**Eggerthella lenta Valencia culture supernatant versus uninoculated EDM1 medium with 10 mM acetate, 50 h**

The Valencia strain of the gut bacterium Eggerthella lenta was cultured anaerobically in defined EDM1 medium with 10 mM acetate. Its supernatant at 50 hours was compared with sterile medium of the same recipe. E. lenta uses acetate as a carbon source and generates ATP by converting arginine to citrulline and ornithine.

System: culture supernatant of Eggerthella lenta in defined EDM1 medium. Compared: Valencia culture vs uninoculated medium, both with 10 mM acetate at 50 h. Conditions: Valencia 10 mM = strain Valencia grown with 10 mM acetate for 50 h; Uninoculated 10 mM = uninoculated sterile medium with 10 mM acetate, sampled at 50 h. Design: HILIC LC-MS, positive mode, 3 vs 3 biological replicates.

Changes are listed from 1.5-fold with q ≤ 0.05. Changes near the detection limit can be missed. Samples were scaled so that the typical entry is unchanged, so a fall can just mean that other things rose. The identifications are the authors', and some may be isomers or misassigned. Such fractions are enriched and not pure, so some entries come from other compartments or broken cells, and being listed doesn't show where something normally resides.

Of 91 compounds tested, 14 were higher and 1 lower in “Valencia 10 mM” than in “Uninoculated 10 mM”.

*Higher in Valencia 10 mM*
Nicotinamide riboside  24-fold
Ornithine  14-fold
N-Acetyltryptophan  14-fold
Indoleacetic acid  13-fold
Glutamine  13-fold
Deoxycytidine  9-fold
Glutamic acid  8.4-fold
5'-Methylthioadenosine  8.4-fold
Thymine  8.1-fold
Citrulline  7.3-fold
Hypoxanthine  3.9-fold
N2-Acetyllysine  3.8-fold
Lysine  2-fold

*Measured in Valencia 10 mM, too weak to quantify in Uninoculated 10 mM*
Inosine  3/3 replicates

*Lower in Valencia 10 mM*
Pantothenic acid  7.6-fold

Nicotinamide riboside, ornithine and the tryptophan-derived indoleacetic acid and N-acetyltryptophan are among the strongest increases. Pantothenic acid, a vitamin in the medium, falls about 7.6-fold, consistent with bacterial uptake.